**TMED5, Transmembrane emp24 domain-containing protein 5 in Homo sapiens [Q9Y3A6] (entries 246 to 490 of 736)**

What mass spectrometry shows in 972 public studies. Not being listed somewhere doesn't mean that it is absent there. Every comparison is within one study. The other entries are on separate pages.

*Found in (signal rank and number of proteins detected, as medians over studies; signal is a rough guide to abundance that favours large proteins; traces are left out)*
- K562 cells [rank 2100 of 6900 (17 studies, middle half 1800 to 3200)]
- pancreatic β-like cell spheroids [rank 1200 of 2400 (1 study)]
- PSN1 cells [rank 2300 of 8900 (1 study)]
- fibroblasts (Homo sapiens with Human betaherpesvirus 5) [rank 2100 of 6900 (1 study)]
- pancreatic stroma [rank 1800 of 5300 (1 study)]
- lung [rank 1800 of 5300 (6 studies, 1100 to 3000)]
- glioblastoma cells [rank 2100 of 6900 (2 studies, 1900 to 2200)]
- synovial fibroblasts [rank 1900 of 6000 (1 study)]
- BeWo b30 cells [rank 1600 of 4000 (1 study)]
- HUVEC [rank 2000 of 6500 (5 studies, 1200 to 2300)]
- colon mucosa [rank 1700 of 4600 (2 studies, 1400 to 2000)]
- HEK293T cells [rank 1900 of 5700 (37 studies, middle half 1200 to 2500)]
- A549 cells [rank 2100 of 6700 (22 studies, middle half 1800 to 2700)]
- astrocytes [rank 1800 of 4800 (2 studies, 1700 to 1800)]
- PLB-985 cells [rank 2000 of 5900 (1 study)]
- iPSC-derived cardiomyocytes [rank 2000 of 6100 (6 studies, 1500 to 3400)]
- NCI-H23 cells [rank 2000 of 6100 (2 studies, 1700 to 2200)]
- BE(2)-C cells [rank 2200 of 7400 (1 study)]
- retina [rank 1600 of 4100 (2 studies, 1100 to 2200)]
- jejunal mucosa [rank 2100 of 6400 (1 study)]
- lung adenocarcinoma cells [rank 2200 of 7100 (2 studies, 740 to 3600)]
- soleus muscle [rank 1800 of 4700 (2 studies, 1700 to 1900)]
- pericytes [rank 2100 of 6500 (1 study)]
- Merkel cell carcinoma xenograft tumor (Homo sapiens with Mus musculus) [rank 2700 of 11000 (1 study)]
- Hs 578T cells [rank 2000 of 5800 (1 study)]
- SK-MEL-2 cells [rank 2100 of 6600 (1 study)]
- MDA-MB-231 cells [rank 1800 of 4700 (27 studies, middle half 1400 to 2300)]
- cardiac organoids [rank 1900 of 5200 (2 studies, 1200 to 2600)]
- BT-20 cells [rank 2000 of 6000 (2 studies, 1700 to 2400)]
- LPS141 cells [rank 2100 of 6600 (1 study)]
- osteosarcoma cells [rank 2200 of 7100 (1 study)]
- transplanted colon organoids [rank 1800 of 4700 (1 study)]
- HFFF2 cells [rank 2200 of 6700 (1 study)]
- kidney organoids [rank 1600 of 3800 (2 studies, 1100 to 2200)]
- retinal pigment epithelium [rank 2200 of 7100 (1 study)]
- epidermis [rank 1200 of 1900 (1 study)]
- pancreatic tumor [rank 2400 of 8200 (2 studies, 1700 to 3100)]
- vertebra bone marrow [rank 2000 of 5400 (1 study)]
- memory T cells [rank 2000 of 5500 (1 study)]
- HFFF2 cells (Homo sapiens with Human betaherpesvirus 5) [rank 2200 of 6800 (1 study)]
- monocytes (Homo sapiens with Zika virus) [rank 1400 of 2800 (1 study)]
- iPSC-derived cardiomyocyte differentiation culture [rank 1800 of 4400 (1 study)]
- MDA-MB-468 cells [rank 2000 of 5400 (4 studies, 920 to 3000)]
- MCF7 cells [rank 2200 of 6400 (18 studies, middle half 1600 to 2700)]
- dermal lymphatic endothelial cells [rank 1800 of 4600 (1 study)]
- T-ALL cells [rank 2300 of 7500 (1 study)]
- tonsil [rank 1900 of 5000 (1 study)]
- HCC1937 cells [rank 1700 of 4100 (1 study)]
- ABC-1 cells [rank 1600 of 3300 (1 study)]
- Ewing sarcoma xenograft tumors (Homo sapiens with Mus musculus) [rank 2000 of 5600 (1 study)]
- Flp-In 293 cells [rank 2400 of 7700 (1 study)]
- subcutaneous adipose tissue [rank 1900 of 4800 (2 studies, 1200 to 2600)]
- AML cells [rank 2100 of 5800 (4 studies, 820 to 2700)]
- LS180 cells [rank 2900 of 11000 (1 study)]
- mesangial cells [rank 2300 of 6800 (1 study)]
- 3D bone model [rank 1600 of 3300 (1 study)]
- ML-2 cells [rank 2100 of 5800 (1 study)]
- OKF6/TERT1 cells [rank 1800 of 4100 (1 study)]
- RS4;11 cells [rank 2100 of 5800 (1 study)]
- ovarian tumor [rank 2400 of 7300 (3 studies, 1800 to 4000)]
- HaCaT cells [rank 2400 of 7500 (4 studies, 650 to 4500)]
- UT-7 cells [rank 2100 of 5900 (1 study)]
- aortic valve [rank 1700 of 3800 (1 study)]
- pancreatic tumor epithelium [rank 1600 of 3200 (1 study)]
- pancreatic duct-like organoids [rank 2000 of 5200 (2 studies, 670 to 3300)]
- LNCaP cells [rank 2200 of 6300 (5 studies, 1000 to 2600)]
- Ramos cells [rank 2100 of 5500 (4 studies, 1200 to 3100)]
- THP-1 macrophages (Homo sapiens with Vaccinia virus) [rank 2400 of 7200 (1 study)]
- thyroid gland [rank 1800 of 4100 (2 studies, 1600 to 2000)]
- skeletal muscle [rank 1800 of 4200 (5 studies, 1100 to 2700)]
- IMR-32 cells [rank 1600 of 3200 (1 study)]
- diffuse intrinsic pontine glioma cells [rank 1800 of 4100 (1 study)]
- UMRC-2 cells [rank 1400 of 2400 (1 study)]
- RPMI-8226 cells [rank 2200 of 6200 (2 studies, 1100 to 3400)]
- KM12 cells [rank 2100 of 5500 (2 studies, 1500 to 2700)]
- colon [rank 1900 of 4400 (6 studies, 570 to 2500)]
- HMy2.C1R cells [rank 2500 of 7700 (1 study)]
- KG-1a cells [rank 2200 of 6000 (1 study)]
- SK-N-BE(2)-C cells [rank 2000 of 4700 (1 study)]
- olfactory mucosa [rank 1700 of 3300 (1 study)]
- HPAC cells [rank 2300 of 6100 (1 study)]
- HT-1080 cells [rank 2100 of 5000 (5 studies, 1600 to 2900)]
- HFFF-TERT fibroblasts (Homo sapiens with Human betaherpesvirus 5) [rank 2400 of 7000 (2 studies, 2000 to 2900)]
- NB4 cells [rank 2000 of 4900 (2 studies, 1900 to 2200)]
- intracellular in epithelial cells (Pseudomonas aeruginosa with Homo sapiens) [rank 1900 of 4200 (1 study)]
- brain microvascular endothelial cells [rank 2000 of 4900 (5 studies, 1300 to 2200)]
- NB1 cells [rank 2700 of 8300 (2 studies, 1900 to 3400)]
- U251 cells [rank 2400 of 6600 (2 studies, 1600 to 3200)]
- T24 cells [rank 2600 of 7700 (2 studies, 2400 to 2700)]
- blood platelets [rank 1700 of 3200 (3 studies, 1100 to 1700)]
- medulloblastoma [rank 2600 of 7700 (2 studies, 2200 to 2900)]
- H4 neuroglioma cells [rank 1700 of 3500 (1 study)]
- HEK293T cells (Homo sapiens with Severe acute respiratory syndrome coronavirus 2) [rank 2100 of 5200 (1 study)]
- renal proximal tubular epithelial cells (Homo sapiens with BK polyomavirus) [rank 2400 of 6400 (1 study)]
- TT cells [rank 2700 of 8100 (1 study)]
- HAP1 cells [rank 2500 of 7100 (10 studies, middle half 2200 to 2800)]
- SIG-M5 cells [rank 2300 of 5800 (1 study)]
- THP-1 cells (Homo sapiens with Mycobacterium marinum) [rank 1700 of 3100 (1 study)]
- renal proximal tubular epithelial cells [rank 2400 of 6400 (1 study)]
- colorectal adenoma [rank 2200 of 5200 (2 studies, 1900 to 2500)]
- urinary bladder [rank 2000 of 4600 (1 study)]
- A2780 cells [rank 2600 of 7600 (2 studies, 1600 to 3600)]
- kidney [rank 1700 of 3200 (3 studies, 840 to 2200)]
- synovial membrane [rank 2500 of 7000 (1 study)]
- hTERT-BJ-5ta fibroblasts [rank 1500 of 2300 (1 study)]
- osteoblasts [rank 2600 of 7100 (1 study)]
- Caco-2 cells [rank 2200 of 5200 (3 studies, 2000 to 2600)]
- peripheral blood AML blasts [rank 2300 of 5500 (1 study)]
- RD cells [rank 2700 of 7700 (2 studies, 2400 to 3000)]
- Huh7 cells (Homo sapiens with SARS coronavirus) [rank 2500 of 6500 (1 study)]
- iPSC-derived midbrain dopaminergic neurons [rank 2500 of 6800 (2 studies, 1500 to 3500)]
- OVCAR-8 cells [rank 2400 of 6000 (1 study)]
- THP-1 cells (Homo sapiens with Semliki Forest virus) [rank 2200 of 4900 (1 study)]
- valve interstitial cells [rank 2700 of 7600 (1 study)]
- LS1034 cells [rank 2700 of 7900 (1 study)]
- MKL-1 cells (Homo sapiens with Merkel cell polyomavirus) [rank 1900 of 3900 (1 study)]
- Huh7 cells (Homo sapiens with Severe acute respiratory syndrome coronavirus 2) [rank 2700 of 7600 (1 study)]
- skin organoid epidermis [rank 2600 of 7100 (1 study)]
- colon cancer cells [rank 2400 of 6100 (1 study)]
- MM6 cells [rank 2400 of 5900 (1 study)]
- articular chondrocytes [rank 2600 of 7200 (1 study)]
- A375R cells [rank 2300 of 5600 (1 study)]
- 293T cells [rank 2300 of 5400 (2 studies, 1600 to 3000)]
- HK-2 cells [rank 2100 of 4600 (2 studies, 1900 to 2300)]
- neuroepithelial stem cells [rank 1800 of 3200 (1 study)]
- HEK293A cells [rank 2100 of 4400 (1 study)]
- RKO cells [rank 2300 of 5600 (4 studies, 1300 to 3600)]
- podocytes [rank 1600 of 2400 (1 study)]
- BT12 cells [rank 1500 of 2400 (1 study)]
- iPSC-derived neurons [rank 2600 of 6800 (6 studies, 1900 to 4300)]
- MEL202 R625G-DEG cells [rank 2800 of 7900 (1 study)]
- intestinal epithelial cell monolayers [rank 2300 of 5500 (1 study)]
- LM3 cells [rank 2300 of 5300 (1 study)]
- induced pluripotent stem cells [rank 2800 of 7800 (11 studies, middle half 2100 to 3300)]
- kidney cortex [rank 2200 of 4600 (2 studies, 1300 to 3100)]
- enteroids [rank 2500 of 6300 (1 study)]
- lung tumor [rank 2200 of 4700 (5 studies, 680 to 2400)]
- MRC-5 cells (Homo sapiens with Simian adenovirus Y25 with Severe acute respiratory syndrome coronavirus 2) [rank 2500 of 5900 (1 study)]
- A549 cells (Homo sapiens with Influenza A virus) [rank 2700 of 7100 (4 studies, 1100 to 4000)]
- BT-549 cells [rank 2700 of 7000 (3 studies, 1200 to 4300)]
- Mono-Mac-6 cells [rank 2500 of 6000 (1 study)]
- colorectal cancer organoids [rank 2600 of 6300 (2 studies, 2200 to 2900)]
- HFFF-TERT fibroblasts (Homo sapiens with human cytomegalovirus) [rank 2400 of 5800 (1 study)]
- NCI-H1975 cells [rank 2900 of 7900 (1 study)]
- 2102Ep cells [rank 1800 of 3200 (1 study)]
- JJN-3 cells [rank 3000 of 8400 (1 study)]
- naive pluripotent stem cells [rank 2100 of 4300 (1 study)]
- right atrium [rank 2400 of 5300 (1 study)]
- N/TERT keratinocytes [rank 2200 of 4700 (1 study)]
- medulloblastoma tumor [rank 3000 of 8300 (1 study)]
- endothelial cells [rank 2100 of 4300 (1 study)]
- meibomian gland carcinoma cells [rank 2000 of 3800 (1 study)]
- OE33 cells [rank 2400 of 5500 (1 study)]
- SUM159PT cells [rank 2600 of 6000 (4 studies, 1600 to 4800)]
- SK-N-BE(2) cells [rank 2700 of 6600 (2 studies, 1600 to 3700)]
- MRC-5 cells [rank 2600 of 5900 (1 study)]
- Burkitt lymphoma tumor [rank 2300 of 4900 (1 study)]
- BT-474 cells [rank 3000 of 8000 (2 studies, 2500 to 3400)]
- breast tumor [rank 2100 of 4100 (3 studies, 980 to 2900)]
- A549 cells (Homo sapiens with Simian adenovirus Y25 with Severe acute respiratory syndrome coronavirus 2) [rank 2700 of 6400 (1 study)]
- nasal mucosa [rank 2100 of 4000 (1 study)]
- peripheral blood leukemia cells [rank 2500 of 5600 (3 studies, 2100 to 2600)]
- melanoma [rank 2900 of 7400 (2 studies, 2600 to 3200)]
- SET-2 cells [rank 2600 of 5900 (1 study)]
- Panc-1 cells [rank 2700 of 6600 (5 studies, 1200 to 4500)]
- iPSC-derived neuronal cells [rank 3000 of 7600 (1 study)]
- HCT-15 cells [rank 2600 of 5900 (2 studies, 1700 to 3400)]
- QBI-293 cells [rank 2800 of 7000 (1 study)]
- OV81.2 cells [rank 2900 of 7200 (1 study)]
- SK-MEL-147 cells [rank 3000 of 8000 (1 study)]
- iPSC-derived cardioids [rank 2300 of 4600 (1 study)]
- myocardium [rank 1800 of 2800 (1 study)]
- A375 cells [rank 2600 of 6000 (10 studies, middle half 2200 to 2800)]
- T2 cells [rank 2300 of 4700 (1 study)]
- OE19 cells [rank 1900 of 3200 (1 study)]
- MKN45 cells [rank 1700 of 2400 (1 study)]
- brain [rank 2600 of 5500 (2 studies, 1500 to 3600)]
- 293T cells (Homo sapiens with Severe acute respiratory syndrome coronavirus 2) [rank 3000 of 7600 (1 study)]
- stem cell-derived cardiomyocyte aggregates [rank 2200 of 4000 (1 study)]
- Huh-7 Lunet cells [rank 1800 of 2700 (1 study)]
- acute myeloid leukemia cells [rank 2300 of 4300 (1 study)]
- RH36 cells [rank 2300 of 4300 (1 study)]
- cancer-associated fibroblasts [rank 2800 of 6700 (2 studies, 2100 to 3600)]
- dermal microvascular endothelial cells [rank 2800 of 6700 (2 studies, 2300 to 3400)]
- Ishikawa cells [rank 2600 of 5400 (2 studies, 2100 to 3000)]
- nasal epithelium ALI culture (Homo sapiens with Severe acute respiratory syndrome coronavirus 2) [rank 2300 of 4300 (1 study)]
- SH-SY5Y cells [rank 3000 of 7500 (12 studies, middle half 2300 to 4200)]
- SNU-C5 cells (Homo sapiens with Escherichia coli) [rank 3300 of 9100 (1 study)]
- HCT116 cells [rank 2700 of 5800 (25 studies, middle half 1900 to 2900)]
- NCI-H1568 cells [rank 3000 of 7200 (1 study)]
- LM2 cells [rank 3000 of 7400 (1 study)]
- 1321N1 cells [rank 3700 of 11000 (1 study)]
- MDA-MB-415 cells [rank 2200 of 4000 (1 study)]
- H1944 cells [rank 1800 of 2700 (1 study)]
- blastocyst [rank 2700 of 5800 (1 study)]
- TEX cells [rank 2900 of 6800 (1 study)]
- microglia [rank 3000 of 7200 (1 study)]
- left atrium [rank 2600 of 5300 (1 study)]
- RPE1 cells [rank 2600 of 5100 (2 studies, 2200 to 2900)]
- nasal epithelium ALI culture [rank 2400 of 4300 (1 study)]
- HFF cells infected with parasites (Toxoplasma gondii with Homo sapiens) [rank 2300 of 4000 (1 study)]
- SCC-25 cells [rank 2100 of 3300 (1 study)]
- HEL92.1.7 cells [rank 2700 of 5800 (1 study)]
- naive T cells [rank 2600 of 5400 (1 study)]
- giant cell tumor of bone cells [rank 3000 of 7000 (1 study)]
- iPSC-derived neural cells [rank 3300 of 8300 (1 study)]
- Huh7 cells (Homo sapiens with MERS coronavirus) [rank 3000 of 6900 (1 study)]
- NCI-H292 cells [rank 2800 of 6000 (1 study)]
- iPSC-derived dopaminergic neurons [rank 3400 of 8800 (1 study)]
- SKM-1 cells [rank 2800 of 6000 (1 study)]
- OCI-AML5 cells [rank 2800 of 5900 (1 study)]
- WaGa cells (Homo sapiens with Merkel cell polyomavirus) [rank 2400 of 4200 (1 study)]
- iPSC-derived astrocytes (Homo sapiens with JC polyomavirus) [rank 3200 of 7600 (1 study)]
- Jurkat cells [rank 3000 of 6500 (11 studies, middle half 1800 to 3100)]
- ARPE-19 cells [rank 3000 of 6600 (2 studies, 1800 to 4200)]
- A549-hACE2 cells [rank 3000 of 6700 (1 study)]
- MO3.13 cells [rank 2100 of 3200 (1 study)]
- bladder cancer cell lines [rank 2600 of 4900 (1 study)]
- OCI-AML2 cells [rank 2700 of 5200 (2 studies, 2600 to 2800)]
- cancer cell lines [rank 3100 of 6900 (2 studies, 3000 to 3200)]
- ileum [rank 2200 of 3500 (1 study)]
- bronchial epithelial cells [rank 2500 of 4600 (2 studies, 2100 to 3000)]
- lymphoma cell lines [rank 3600 of 9100 (1 study)]
- germinal vesicle oocytes [rank 2900 of 6000 (1 study)]
- HBEC3-KT cells [rank 2500 of 4600 (1 study)]
- DKFZ-BT40 cells [rank 2800 of 5600 (1 study)]
- Expi293F cells [rank 2200 of 3400 (1 study)]
- myoblasts (Homo sapiens with Zika virus) [rank 2200 of 3300 (1 study)]
- VCaP cells [rank 3000 of 6300 (2 studies, 1900 to 4100)]
- SNU-C5 cells [rank 3400 of 8000 (1 study)]
- A549-hACE2 cells (Homo sapiens with Severe acute respiratory syndrome coronavirus 2) [rank 3100 of 6700 (1 study)]
- OMM2.5 cells [rank 2200 of 3400 (1 study)]
- PNT1A cells [rank 2800 of 5300 (1 study)]
- choroid plexus organoids [rank 3100 of 6300 (1 study)]
- patient-derived glioblastoma cells [rank 2500 of 4100 (1 study)]
- A549 cells (Homo sapiens with Influenza B virus) [rank 2800 of 5300 (1 study)]
- kidney tubular epithelial cells [rank 3700 of 9200 (1 study)]
- telencephalic organoids [rank 3000 of 5900 (1 study)]
- 451Lu cells [rank 2500 of 4000 (1 study)]
- A-498 cells [rank 3400 of 7400 (1 study)]
- U-937 cells [rank 3000 of 5800 (3 studies, 1300 to 4400)]
- MOLT-16 cells [rank 2300 of 3400 (1 study)]
- left ventricle [rank 2800 of 5000 (3 studies, 2100 to 3200)]
- MCF7 and T47D cells [rank 3400 of 7400 (1 study)]
- myoblasts [rank 2300 of 3400 (1 study)]